Saccharomyces cerevisiae Chitin synthase regulator SKT5 (SKT5)

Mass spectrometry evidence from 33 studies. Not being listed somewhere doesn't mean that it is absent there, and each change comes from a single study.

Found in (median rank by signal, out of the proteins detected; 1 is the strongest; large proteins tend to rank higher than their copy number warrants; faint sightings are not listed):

cultured cells — #1900 of 3800 (26 studies, middle half 1600 to 2200)

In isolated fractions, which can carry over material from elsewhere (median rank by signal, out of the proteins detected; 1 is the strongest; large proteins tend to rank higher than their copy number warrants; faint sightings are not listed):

cultured cells, crude membranes — #470 of 3500 (1 study)
cultured cells, ER membranes, Rtn1 immunoisolation — #350 of 1600 (1 study)
cultured cells, chromatin — #770 of 4300 (2 studies, 610 to 940)
cultured cells, carbonate-washed membranes — #660 of 2900 (1 study)

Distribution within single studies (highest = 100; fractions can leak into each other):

fractions of cultured cells: ER membranes, Rtn1 immunoisolation 100, crude membranes 44, carbonate-washed membranes 35, whole 24
fractions of cultured cells: 6,000 g pellet 100, 12,000 g pellet 91, 24,000 g pellet 63, 78,000 g pellet 61, down to cytosol 7

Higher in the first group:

42 °C for 30 min vs 25 °C, control strain, in Saccharomyces cerevisiae anchor-away strain cells: 3.1× (n=3)
42 °C for 30 min vs 25 °C, Hsf1-depleted Msn2/4-deleted cells, in Saccharomyces cerevisiae anchor-away strain cells: 3× (n=3)
Hsf1 depletion with Msn2/Msn4 deletion vs control strain, at 37 °C for 30 min, in Saccharomyces cerevisiae anchor-away strain cells: 3.1× (n=3)
2 h recovery vs YPE growth, wild type, in Saccharomyces cerevisiae cells: 1.7× (n=3)

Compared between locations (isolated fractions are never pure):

Elo3-isolated ER membranes vs whole cell lysate, in Saccharomyces cerevisiae cells expressing Elo3 bait grown in SCD complete medium: 1.7× higher (n=3)
Rtn1-isolated ER membranes vs whole cell lysate, in Saccharomyces cerevisiae cells expressing Rtn1 bait grown in SCD complete medium: 1.6× higher (n=3)

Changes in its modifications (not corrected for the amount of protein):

S133 phosphorylation (P34226): 8 days of starvation vs exponential growth, both untreated, in Saccharomyces cerevisiae cells grown in SD medium: quantified only in exponential untreated (n=3)
S134 phosphorylation (P34226): nitrogen starvation vs exponential growth, wild type, in Saccharomyces cerevisiae wild-type cells grown in synthetic dextrose complete medium: 1.5× lower (n=6)
S136 phosphorylation (P34226): 8 days of starvation vs exponential growth, both untreated, in Saccharomyces cerevisiae cells grown in SD medium: quantified only in exponential untreated (n=3)
S136 phosphorylation (P34226): starvation vs exponential growth, in Saccharomyces cerevisiae BY4741 cells: 1.5× lower (n=2)
S563 phosphorylation (P34226): starvation vs exponential growth, in Saccharomyces cerevisiae BY4741 cells: 4.5× lower (n=2)
S586 phosphorylation (P34226): starvation vs exponential growth, in Saccharomyces cerevisiae BY4741 cells: 7.6× lower (n=2)
S588 phosphorylation (P34226): 8 days of starvation vs exponential growth, both untreated, in Saccharomyces cerevisiae cells grown in SD medium: quantified only in exponential untreated (n=3)
S588 phosphorylation (P34226): starvation vs exponential growth, in Saccharomyces cerevisiae BY4741 cells: 15× lower (n=2)
S654 phosphorylation (P34226): nitrogen starvation vs exponential growth, wild type, in Saccharomyces cerevisiae wild-type cells grown in synthetic dextrose complete medium: 1.5× higher (n=6)
S658 phosphorylation (P34226): nitrogen starvation vs exponential growth, wild type, in Saccharomyces cerevisiae wild-type cells grown in synthetic dextrose complete medium: 1.5× higher (n=6)
T564 phosphorylation (P34226): starvation vs exponential growth, in Saccharomyces cerevisiae BY4741 cells: 2× lower (n=2)